**Sus scrofa HDAC1, Histone deacetylase 1**

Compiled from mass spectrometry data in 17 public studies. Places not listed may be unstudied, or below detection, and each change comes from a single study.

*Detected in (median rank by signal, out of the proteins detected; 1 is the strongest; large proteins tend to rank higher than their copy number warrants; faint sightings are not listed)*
- pancreatic ductal organoids — #790 of 8300 (1 study)
- cecum — #530 of 3500 (1 study)
- endometrium — #680 of 5100 (1 study)
- ileum — #760 of 3300 (1 study)
- IPEC-J2 cells — #600 of 2000 (1 study)
- airway leukocytes — #760 of 2400 (1 study)
- peripheral blood mononuclear cells — #820 of 2800 (1 study)
- IPEC-J2 cells (Sus scrofa with Salmonella enterica) — #940 of 2100 (1 study)
- proximal colon — #1200 of 3500 (1 study)
- lung lower lobe — #1200 of 3200 (1 study)
- glomerulus — #800 of 1400 (1 study)
- distal colon — #1200 of 3200 (1 study)
- lung upper lobe — #1200 of 2900 (1 study)
- stomach fundus — #1100 of 2400 (1 study)
- jejunum — #1400 of 3500 (1 study)
- anterior pituitary cells — #2100 of 6400 (1 study)
- duodenum — #1600 of 3500 (1 study)
- pancreas — #2300 of 6500 (2 studies, 1900 to 2800)
- stomach pylorus — #1600 of 3000 (1 study)
- breast — #1500 of 2200 (1 study)
- kidney — #2300 of 3300 (1 study)
- lung — #3200 of 6100 (1 study)
- lung — #3000 of 4600 (1 study)
- granulosa cells — #2900 of 4300 (1 study)
- liver — #3400 of 5600 (1 study)